Title: Top3b DNA topoisomerase in Rattus norvegicus

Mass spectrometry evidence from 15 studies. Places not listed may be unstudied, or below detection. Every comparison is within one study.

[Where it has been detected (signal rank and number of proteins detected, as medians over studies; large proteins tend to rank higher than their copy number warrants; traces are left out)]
spinal cord: #1700 of 7100 (1 study)
heart primordium: #3200 of 7200 (1 study)
bone marrow mesenchymal stromal cells: #3200 of 7300 (1 study)
neurointermediate lobe of pituitary: #3300 of 7800 (1 study)
testis: #2800 of 5600 (1 study)
liver: #2800 of 5200 (2 studies, 1500 to 4000)
left ventricle: #2800 of 5400 (1 study)
kidney tubules: #3100 of 5900 (1 study)
right atrium: #3100 of 5700 (1 study)
left atrium: #3000 of 5600 (1 study)
heart: #3300 of 6500 (2 studies, 2400 to 4200)
right ventricle: #3000 of 5300 (1 study)
primitive heart tube: #3700 of 7100 (1 study)
glomerulus: #3500 of 6200 (1 study)
kidney: #4300 of 7600 (2 studies, 4200 to 4300)
hippocampus: #4500 of 8500 (2 studies, 4500 to 4600)
frontal cortex: #4300 of 6700 (1 study)
INS-1E cells: #5400 of 10000 (1 study)

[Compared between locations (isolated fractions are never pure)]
cytoplasm vs total lysate [Rattus norvegicus INS-1E cells]: 2.1-fold lower (n=3)
nucleus vs total lysate [Rattus norvegicus INS-1E cells]: 1.7-fold higher (n=3)
testis vs kidney [Rattus norvegicus]: 2.4-fold higher (n=4)